Title: Peptidase C45 hydrolase domain-containing protein (SAOUHSC_02146) in Staphylococcus aureus

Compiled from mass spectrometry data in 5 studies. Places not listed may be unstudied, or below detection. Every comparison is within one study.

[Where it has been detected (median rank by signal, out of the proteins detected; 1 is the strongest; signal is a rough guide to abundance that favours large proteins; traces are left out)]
  cultured cells [no. 870 of 1600 (3 studies, 850 to 1000)]

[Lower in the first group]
  Staphylococcus aureus USA300 JE2 strains grown in Mueller-Hinton broth | monensin-resistant mutant 2 vs susceptible parent strain | 1.7× (n=2)
  Staphylococcus aureus USA300 JE2 strains grown in Mueller-Hinton broth | monensin-resistant mutant 3 vs susceptible parent strain | 1.4× (n=2)
  Staphylococcus aureus USA300 JE2 strains grown in Mueller-Hinton broth | monensin-resistant mutant 4 vs susceptible parent strain | 1.5× (n=2)
  Staphylococcus aureus NCTC 8325 cultures in stationary growth phase | 3.13 µM I16 vs DMSO, stationary phase | 1.7× (n=3)

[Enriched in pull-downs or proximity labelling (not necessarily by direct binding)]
  activity-based probe pull-downs from Staphylococcus aureus cells | ABP2 probe (5 uM) vs DMSO | 2.1× (n=3)
  activity-based probe pull-downs from Staphylococcus aureus cells | ABP4 probe (5 uM) vs DMSO | 2.5× (n=3)